== Homo sapiens Proline-rich acidic protein 1 (PRAP1) ==

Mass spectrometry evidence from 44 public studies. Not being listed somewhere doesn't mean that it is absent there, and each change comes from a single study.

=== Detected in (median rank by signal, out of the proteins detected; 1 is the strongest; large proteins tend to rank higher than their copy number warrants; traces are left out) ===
* 3D intestinal model — #210 of 1100 (1 study)
* 3D intestinal model (Homo sapiens with Entamoeba histolytica) — #460 of 1200 (1 study)
* aqueous humor — #540 of 1500 (2 studies, 460 to 610)
* blood plasma — #420 of 840 (5 studies, 300 to 850)
* hepatocyte spheroids — #900 of 3700 (1 study)
* cerebrospinal fluid — #510 of 950 (16 studies, middle half 440 to 690)
* vitreous humor — #440 of 640 (1 study)
* urine — #810 of 1300 (2 studies, 670 to 950)
* amniotic fluid — #1000 of 1800 (1 study)
* intestine — #1200 of 2200 (1 study)
* intestinal epithelial cell monolayers — #3500 of 5500 (1 study)
* colon organoids — #4900 of 7400 (1 study)
* colorectal tumor — #7000 of 10000 (1 study)

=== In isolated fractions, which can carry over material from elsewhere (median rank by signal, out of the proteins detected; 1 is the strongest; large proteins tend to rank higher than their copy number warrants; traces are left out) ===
* MHCC97L cells, culture medium — #140 of 1100 (1 study)
* primary hepatocytes, culture medium — #140 of 870 (1 study)
* colorectal cancer organoids, culture medium — #290 of 3700 (1 study)
* LS1034 cells, culture medium — #610 of 5700 (1 study)
* blood plasma, depleted of abundant proteins — #370 of 1900 (2 studies, 340 to 400)
* cerebrospinal fluid, bead-enriched fraction — #410 of 1500 (1 study)
* SW480 cells, culture medium — #830 of 5100 (1 study)

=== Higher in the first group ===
* microsatellite stable colorectal cancer vs healthy colon, in newly synthesized secreted proteins in culture medium of patient-derived colon organoids: 18× (n=3)
* apical-out suspension culture vs Matrigel culture, both in differentiation medium for 6 days, in human jejunal enteroids derived from adult stem cells: 3× (n=4)
* CKD stage 5 vs CKD stage 1, in urine of adult people: 33× (n=9)

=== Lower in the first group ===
* activated platelet-rich plasma vs platelet-poor plasma, in blood plasma fractions of elderly patients after depletion of abundant proteins: 1.7× (n=32)
* serum-free substitute vs fetal bovine serum at seeding, 2 weeks culture, in 3D spheroids of primary human hepatocytes: quantified only in FBS week 2 (n=4)
* hypoxia vs normoxia, both at pH 6.4, in human SW1222 colorectal cancer cells: 2.6× (n=3)

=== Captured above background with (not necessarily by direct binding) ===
* nanoparticle set B enrichment vs no nanoparticles, in human cerebrospinal fluid peptides in the flow-through of mixed-mode anion exchange glycopeptide enrichment: 4.9× (n=2)

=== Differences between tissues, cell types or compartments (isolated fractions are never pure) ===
* extracellular vesicles vs input CSF, in Homo sapiens cerebrospinal fluid: quantified only in input CSF (n=2, technical repeats)